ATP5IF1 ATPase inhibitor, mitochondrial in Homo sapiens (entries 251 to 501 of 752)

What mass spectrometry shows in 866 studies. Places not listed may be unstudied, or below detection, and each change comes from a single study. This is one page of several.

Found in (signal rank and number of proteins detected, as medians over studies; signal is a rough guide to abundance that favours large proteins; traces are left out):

• mammary epithelial and breast cancer cell lines: no. 1200 of 4300 (1 study)
• intrahepatic cholangiocarcinoma cell lines: no. 920 of 2700 (1 study)
• iPSC-derived microglia: no. 1500 of 6700 (2 studies, 970 to 2000)
• A549-ACE2 cells (Homo sapiens with Severe acute respiratory syndrome coronavirus 2): no. 1400 of 5700 (3 studies, 1300 to 1500)
• KM12SM cells: no. 1500 of 6700 (1 study)
• QH cells: no. 1100 of 3500 (1 study)
• LPS141 cells: no. 1500 of 6600 (1 study)
• HPAC cells: no. 1200 of 4300 (2 studies, 960 to 1400)
• KM12 cells: no. 1300 of 5500 (2 studies, 1000 to 1700)
• SK-N-SH cells (Homo sapiens with Japanese encephalitis virus): no. 1000 of 3200 (1 study)
• A375 cells: no. 1400 of 6000 (7 studies, 740 to 4000)
• medulla oblongata: no. 990 of 2900 (1 study)
• Caki-1 cells: no. 650 of 1200 (1 study)
• MIA PaCa-2 cells: no. 1400 of 6100 (6 studies, 1000 to 3100)
• hippocampal graft (Homo sapiens with Mus musculus): no. 1600 of 7600 (1 study)
• RCC4 cells: no. 1500 of 6300 (1 study)
• pelvis bone marrow: no. 1400 of 5500 (1 study)
• iPSC-derived astrocytes (Homo sapiens with JC polyomavirus): no. 1600 of 7600 (1 study)
• Panc-1 cells: no. 1400 of 5900 (5 studies, 520 to 1600)
• HEK293 Flp-In cells: no. 1700 of 8400 (1 study)
• SF188 cells: no. 990 of 2800 (1 study)
• SW480 cells: no. 1600 of 6900 (7 studies, 600 to 3800)
• U251 cells: no. 1300 of 4500 (2 studies, 1100 to 1400)
• liver endothelial cells: no. 1800 of 8400 (1 study)
• MCF7 cells: no. 1500 of 5900 (19 studies, middle half 1200 to 3000)
• HEL92.1.7 cells: no. 1500 of 5800 (1 study)
• A549-ACE2 cells: no. 1400 of 5700 (3 studies, 1300 to 1700)
• kidney endothelial cells: no. 1800 of 8500 (1 study)
• acute myeloid leukemia cells: no. 1300 of 4300 (1 study)
• iPSC-derived dopaminergic neurons: no. 1800 of 8800 (1 study)
• Caco-2 cells: no. 1300 of 4500 (3 studies, 1300 to 2300)
• HT-1080 cells: no. 1600 of 6900 (2 studies, 1100 to 2200)
• SIG-M5 cells: no. 1500 of 5800 (1 study)
• myotubes: no. 900 of 2100 (1 study)
• MDA-MB-231 cells: no. 1400 of 4900 (20 studies, middle half 1100 to 2000)
• NALM-6 cells: no. 1800 of 8100 (1 study)
• MOLM-13 cells: no. 1500 of 5800 (1 study)
• SK-MEL-2 cells: no. 1600 of 6600 (1 study)
• sensorimotor cortex: no. 1100 of 3200 (1 study)
• RS4;11 cells: no. 1500 of 5800 (1 study)
• breast cell lines: no. 970 of 2300 (1 study)
• hepatocyte-like cells: no. 1100 of 3300 (1 study)
• NCI-H23 cells: no. 1600 of 6100 (2 studies, 1500 to 1600)
• neutrophils: no. 1000 of 2700 (2 studies, 1000 to 1100)
• retina: no. 920 of 2100 (1 study)
• umbilical vein endothelial cells: no. 1300 of 4100 (4 studies, 970 to 2000)
• Ewing sarcoma cells: no. 1700 of 7300 (1 study)
• myoblasts: no. 1200 of 3400 (1 study)
• monocytes: no. 1200 of 3400 (2 studies, 880 to 1500)
• VL-17A cells: no. 1600 of 6100 (1 study)
• bone marrow stromal cells: no. 810 of 1600 (1 study)
• oral squamous cell carcinoma tissue: no. 850 of 1700 (1 study)
• urothelial cells (Homo sapiens with BK polyomavirus): no. 1800 of 7500 (1 study)
• aortic endothelial cells: no. 1600 of 6100 (2 studies, 640 to 2600)
• OCI-AML5 cells: no. 1600 of 5900 (1 study)
• 1BR3-hTERT cells: no. 1800 of 7400 (1 study)
• HCT116 cells: no. 1700 of 6300 (19 studies, middle half 1300 to 3500)
• A-498 cells: no. 1800 of 7400 (1 study)
• Huh7 cells: no. 1800 of 7600 (7 studies, 290 to 6700)
• HUVEC: no. 1800 of 7500 (2 studies, 730 to 2900)
• T2 cells: no. 1400 of 4700 (1 study)
• thrombus: no. 1000 of 2300 (1 study)
• premotor cortex: no. 1300 of 3700 (1 study)
• peripheral blood leukemia cells: no. 1600 of 5600 (3 studies, 1400 to 1700)
• iPSC-derived astrocytes: no. 1700 of 6800 (4 studies, 150 to 2600)
• SKOV3-IP1 cells: no. 1700 of 6300 (1 study)
• HL-60 cells: no. 1600 of 5500 (2 studies, 1200 to 1900)
• HT-29 cells: no. 1800 of 7500 (5 studies, 670 to 3200)
• cerebral organoids: no. 1600 of 5700 (8 studies, middle half 830 to 2100)
• T47D cells: no. 1600 of 5600 (5 studies, 1100 to 2900)
• NCI-H1975 cells: no. 1900 of 7900 (1 study)
• H1792 cells: no. 1200 of 2900 (1 study)
• exocrine pancreas: no. 1600 of 5800 (2 studies, 880 to 2400)
• RPE1 cells: no. 1500 of 4600 (3 studies, 530 to 2200)
• kidney tubular epithelial cells: no. 2100 of 9200 (1 study)
• TT cells: no. 2000 of 8100 (1 study)
• thyroid: no. 950 of 1900 (1 study)
• blood outgrowth endothelial cells: no. 2000 of 8300 (1 study)
• RC-K8 cells: no. 2000 of 7800 (1 study)
• SK-MEL-147 cells: no. 2000 of 8000 (1 study)
• A549-ACE2 cells (Homo sapiens with Severe acute respiratory syndrome-related coronavirus): no. 1700 of 5700 (1 study)
• middle temporal gyrus: no. 1300 of 3200 (1 study)
• SD-1 cells: no. 1700 of 5700 (1 study)
• brain endothelial cells: no. 2100 of 8500 (1 study)
• KM12C cells: no. 1800 of 6800 (1 study)
• SK-HEP-1 cells: no. 1400 of 3600 (1 study)
• AML cells: no. 1700 of 6000 (3 studies, 650 to 3700)
• kidney cortex: no. 1500 of 4600 (2 studies, 1400 to 1600)
• liver: no. 1600 of 4800 (7 studies, 830 to 2000)
• retinal pigment epithelium: no. 1900 of 7100 (1 study)
• cytotrophoblast progenitor cells: no. 1200 of 2900 (1 study)
• cortical neurons: no. 1100 of 2200 (1 study)
• SK-N-SH cells (Homo sapiens with Severe acute respiratory syndrome coronavirus 2): no. 1600 of 4600 (1 study)
• testicular peritubular cells: no. 1200 of 2600 (2 studies, 620 to 1700)
• skin fibroblasts: no. 1500 of 4500 (5 studies, 500 to 2400)
• SeAx cells: no. 1400 of 3500 (1 study)
• neuroblastoma cells: no. 1500 of 3800 (1 study)
• Caco-2 cells (Homo sapiens with Severe acute respiratory syndrome coronavirus 2): no. 1700 of 5200 (3 studies, 1100 to 2200)
• esophagus: no. 1500 of 4100 (2 studies, 440 to 2600)
• HGEK-16 gingival keratinocytes: no. 1300 of 3100 (1 study)
• primary hepatocytes: no. 1700 of 4900 (3 studies, 980 to 1700)
• BLM cells: no. 2100 of 7700 (1 study)
• iPSC-derived cardiomyocytes: no. 1900 of 6300 (4 studies, 750 to 3000)
• OCI-AML2 cells: no. 1900 of 6100 (1 study)
• SK-BR-3 cells: no. 1800 of 5700 (2 studies, 290 to 3300)
• synovial fibroblasts: no. 1500 of 4100 (2 studies, 240 to 2800)
• bronchial epithelial cells: no. 1600 of 4600 (2 studies, 1400 to 1900)
• CFPAC-1 cells: no. 1200 of 2300 (1 study)
• HPNE cells: no. 1700 of 4900 (1 study)
• lung tumor: no. 2000 of 6800 (2 studies, 160 to 3800)
• endothelial colony forming cells: no. 2200 of 8300 (1 study)
• HK-2 cells (Homo sapiens with Severe acute respiratory syndrome coronavirus 2): no. 1600 of 4300 (1 study)
• colon mucosa: no. 1600 of 4100 (2 studies, 1500 to 1600)
• lung endothelial cells: no. 2300 of 8500 (1 study)
• monocyte-derived macrophages: no. 1800 of 5700 (5 studies, 270 to 2600)
• MCF10A cells: no. 1600 of 4500 (8 studies, middle half 1400 to 3600)
• lung adenocarcinoma cells: no. 2100 of 7100 (2 studies, 1700 to 2400)
• esophageal epithelium: no. 1200 of 2500 (1 study)
• HGEK-16 gingival keratinocytes (Homo sapiens with Aggregatibacter actinomycetemcomitans): no. 1400 of 3300 (1 study)
• neural progenitor cells: no. 2000 of 6500 (4 studies, 640 to 4200)
• fibroblasts (Homo sapiens with Human betaherpesvirus 5): no. 2000 of 6900 (1 study)
• prostate cancer organoids: no. 2100 of 7100 (1 study)
• HaCaT cells: no. 2000 of 6600 (5 studies, 660 to 6100)
• HLE-B3 cells: no. 1700 of 4600 (1 study)
• LS180 cells: no. 2600 of 11000 (1 study)
• Hs 766T cells: no. 1300 of 2700 (1 study)
• RPTEC/TERT1 cells: no. 1600 of 4000 (1 study)
• HGEK-16 gingival keratinocytes (Homo sapiens with Aggregatibacter aphrophilus): no. 1400 of 3300 (1 study)
• gingival fibroblasts (Homo sapiens with Human alphaherpesvirus 1): no. 1800 of 5200 (1 study)
• BT-20 cells: no. 2300 of 8100 (1 study)
• LUHMES cells: no. 1700 of 4700 (2 studies, 540 to 2900)
• HGEK-16 gingival keratinocytes (Homo sapiens with Aggregatibacter aphrophilus with Aggregatibacter actinomycetemcomitans): no. 1500 of 3300 (1 study)
• temporal cortex: no. 1800 of 5300 (1 study)
• osteosarcoma cells: no. 2100 of 7100 (1 study)
• AML blasts: no. 1800 of 5000 (1 study)
• CD8+ CAR-T cells: no. 2000 of 6400 (1 study)
• lung microvascular endothelial cells: no. 1700 of 4600 (1 study)
• peripheral blood AML blasts: no. 1900 of 5500 (1 study)
• NB4 cells: no. 1800 of 4900 (2 studies)
• memory T cells: no. 1900 of 5500 (1 study)
• melanoma tumor: no. 1400 of 2700 (1 study)
• hTERT RPE-1 cells: no. 2300 of 7800 (2 studies, 2300 to 2400)
• JeKo-1 cells: no. 1900 of 5500 (1 study)
• breast: no. 2000 of 5900 (1 study)
• SK-OV-3 cells: no. 1700 of 4400 (2 studies, 1100 to 2300)
• left atrial appendage: no. 1200 of 2200 (1 study)
• U2OS cells: no. 2200 of 6600 (11 studies, middle half 1500 to 3600)
• cancer cell lines: no. 2200 of 6900 (2 studies, 1800 to 2600)
• cerebellum: no. 1600 of 3700 (3 studies, 1200 to 1700)
• HFF-1 cells (Homo sapiens with Human betaherpesvirus 5): no. 1900 of 5100 (1 study)
• epithelium overlying fibroblastic foci: no. 1300 of 2500 (1 study)
• KMS-34 cells: no. 1800 of 4700 (1 study)
• MO3.13 cells: no. 1200 of 2000 (1 study)
• SNU-387 cells: no. 2100 of 6300 (2 studies, 2000 to 2200)
• cortical organoids: no. 1900 of 4900 (3 studies, 1100 to 3300)
• BJ-5ta cells: no. 2100 of 6400 (1 study)
• brainstem: no. 1700 of 4000 (1 study)
• LP-1 cells: no. 2400 of 8100 (1 study)
• SW480 and SW620 cells: no. 1600 of 3700 (1 study)
• IMR-90 cells: no. 2300 of 7500 (1 study)
• Ewing sarcoma xenograft tumors (Homo sapiens with Mus musculus): no. 2000 of 5600 (1 study)
• DLD-1 cells: no. 2400 of 7800 (4 studies, 1200 to 3600)
• WM-266-4 cells: no. 1400 of 2500 (1 study)
• Panc 10.05 cells: no. 2000 of 5500 (1 study)
• SUM159PT cells: no. 2100 of 5600 (4 studies, 790 to 3800)
• SaOS-2 cells: no. 2000 of 5400 (2 studies, 1000 to 3100)
• osteoblasts: no. 2400 of 7100 (1 study)
• H226 cells: no. 1600 of 3100 (1 study)
• substantia nigra: no. 2000 of 5000 (2 studies, 510 to 3500)
• oocytes: no. 1200 of 1900 (1 study)
• OVCAR-8 cells: no. 2300 of 6600 (1 study)
• cardiac endothelial cells: no. 2600 of 8400 (1 study)
• GSC456 glioblastoma stem cells: no. 2400 of 7000 (1 study)
• LGG275 astrocytoma cells: no. 2100 of 5300 (1 study)
• naive T cells: no. 2100 of 5400 (1 study)
• trophectoderm-like cells: no. 2700 of 8600 (1 study)
• exocrine pancreas parenchyma: no. 2200 of 5900 (1 study)
• jejunal mucosa: no. 2300 of 6400 (1 study)
• skin organoid epidermis: no. 2500 of 7100 (1 study)
• pancreatic cancer cells: no. 2500 of 7000 (2 studies, 1800 to 3100)
• testis: no. 2300 of 5700 (1 study)
• SCC61 cells: no. 1700 of 3300 (1 study)
• temporal lobe: no. 1800 of 3800 (1 study)
• THP-1 cells: no. 2300 of 6100 (9 studies, middle half 1400 to 2500)
• occipital cortex: no. 1800 of 3800 (1 study)
• endometrium: no. 1900 of 4000 (1 study)
• CD4+ T cells: no. 2600 of 7700 (3 studies, 770 to 3700)
• parietal cortex: no. 1800 of 3700 (1 study)
• hepatic progenitor cells: no. 1800 of 3400 (1 study)
• lymph node: no. 1400 of 2000 (1 study)
• brain: no. 2100 of 4500 (2 studies, 1300 to 2800)
• cultured cancer cells: no. 2800 of 8300 (1 study)
• blood neutrophils: no. 1900 of 3900 (6 studies, 840 to 2700)
• MV4-11 cells: no. 2500 of 6300 (4 studies, 1100 to 5000)
• A431/CCKBR cells: no. 1800 of 3500 (1 study)
• U-87 MG cells: no. 2700 of 7400 (3 studies, 1300 to 5600)
• RKO cells: no. 2600 of 7100 (4 studies, 1300 to 3800)
• VCaP cells: no. 2600 of 7100 (1 study)
• HaCaT cells (Homo sapiens with Human alphaherpesvirus 1): no. 2600 of 6600 (1 study)
• iPSC-derived neural cells: no. 2900 of 8300 (1 study)
• CD34+ bone marrow cells: no. 2000 of 4100 (1 study)
• melanoma: no. 2700 of 7400 (2 studies, 1300 to 4200)
• urothelial cells: no. 2800 of 7500 (1 study)
• SK-N-BE(2) cells: no. 2000 of 3800 (1 study)
• aortic smooth muscle cells: no. 2300 of 5300 (1 study)
• brown adipocytes: no. 1800 of 3100 (1 study)
• TEX cells: no. 2600 of 6800 (1 study)
• HFFF-TERT fibroblasts (Homo sapiens with Vaccinia virus): no. 2700 of 6900 (2 studies, 2600 to 2800)
• OCI-Ly1 cells: no. 2900 of 7900 (1 study)
• meibomian gland carcinoma cells: no. 2000 of 3800 (1 study)
• HFFF-TERT fibroblasts: no. 2700 of 6900 (2 studies, 2500 to 2900)
• A549 cells: no. 2600 of 6200 (15 studies, middle half 1700 to 3200)
• SET-2 cells: no. 2500 of 5900 (1 study)
• renal proximal tubular epithelial cells (Homo sapiens with BK polyomavirus): no. 2800 of 7500 (1 study)
• SW1463 cells: no. 3000 of 8600 (1 study)
• brainstem organoids: no. 1800 of 3000 (1 study)
• CD4+ CAR-T cells: no. 2400 of 5100 (1 study)
• kidney tubulointerstitium: no. 2800 of 6800 (1 study)
• occipital artery: no. 2200 of 4200 (1 study)
• HepG2 cells: no. 3000 of 7800 (10 studies, middle half 2600 to 3500)
• OE33 cells: no. 2500 of 5500 (1 study)
• HFFF-TERT fibroblasts (Homo sapiens with Human betaherpesvirus 5): no. 2800 of 7000 (2 studies, 2000 to 3700)
• dermal microvascular endothelial cells: no. 2800 of 6700 (2 studies, 1400 to 4100)
• SK-MEL-28 cells: no. 2800 of 7000 (2 studies, 370 to 5300)
• CD4+CCR6+ T cells: no. 2400 of 5000 (1 study)
• tonsil: no. 2400 of 5000 (1 study)
• hepatic stellate cells: no. 2800 of 6400 (1 study)
• bone marrow mesenchymal stromal cells: no. 2600 of 5800 (1 study)
• induced neurons: no. 3100 of 7800 (2 studies, 2600 to 3600)
• NCI-H929 cells: no. 3200 of 8500 (1 study)
• bone marrow mesenchymal stem cells: no. 2600 of 5500 (2 studies, 2200 to 3000)
• nasal mucosa: no. 2200 of 4000 (1 study)
• articular chondrocytes: no. 3000 of 7200 (1 study)
• fibroblasts: no. 2400 of 4700 (3 studies, 2000 to 2400)
• A549 cells (Homo sapiens with Human adenovirus C serotype 5): no. 2600 of 5600 (1 study)
• A549 cells (Homo sapiens with Severe acute respiratory syndrome coronavirus 2): no. 2400 of 4500 (3 studies, 2100 to 3000)
• JSQ-3 cells: no. 2000 of 3300 (1 study)
• SU.86.86 cells: no. 3200 of 7900 (1 study)
• UPMD2 cells: no. 2000 of 3200 (1 study)
• SNU-423 cells: no. 2900 of 6600 (1 study)
• ARPE-19 cells: no. 3300 of 8300 (1 study)
• renal proximal tubular epithelial cells: no. 3100 of 7500 (1 study)
• LX-2 cells: no. 3100 of 7300 (2 studies, 2300 to 3900)
• ME-1 cells: no. 2800 of 5800 (1 study)
• subcutaneous adipose tissue: no. 2300 of 3900 (1 study)
• medulloblastoma: no. 3200 of 7700 (2 studies, 1500 to 4900)
• mesangial cells: no. 3000 of 6800 (1 study)
• ovarian clear cell carcinoma cells: no. 2900 of 6100 (1 study)
• ABC-1 cells: no. 2100 of 3300 (1 study)
• MDA-MB-468 cells: no. 2900 of 6200 (4 studies, 990 to 5200)
• cardiac fibroblasts: no. 2300 of 3900 (1 study)